# acpS, Holo-[acyl-carrier-protein] synthase, Escherichia coli

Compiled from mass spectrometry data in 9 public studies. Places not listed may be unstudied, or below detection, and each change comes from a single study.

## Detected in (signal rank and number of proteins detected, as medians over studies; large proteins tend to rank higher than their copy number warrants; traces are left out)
  cultured cells; rank 1500 of 2400 (6 studies, 1400 to 1800)
  cultured cells (Escherichia coli with Escherichia virus T7); rank 1600 of 2700 (1 study)

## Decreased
  Escherichia coli K-12 cells | valine added vs no addition, editing-deficient IleRS with clpB deletion | 1.7-fold (n=4)
  Escherichia coli K-12 cells | norvaline added vs no addition, editing-deficient IleRS with clpB deletion | 1.6-fold (n=4)
  Escherichia coli MG1655 cultures grown to mid-log phase | rpoB H526Y mutant vs wild type | 4.5-fold (n=3)